== TIMM21, Mitochondrial import inner membrane translocase subunit Tim21 in Danio rerio ==

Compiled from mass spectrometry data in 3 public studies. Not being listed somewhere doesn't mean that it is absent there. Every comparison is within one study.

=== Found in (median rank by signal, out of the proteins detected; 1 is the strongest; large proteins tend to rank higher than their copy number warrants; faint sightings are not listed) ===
- embryo: #1100 of 3800 (1 study)
- ventricle: #1700 of 5000 (1 study)
- atrium: #2400 of 5300 (1 study)
- liver: #2900 of 5200 (1 study)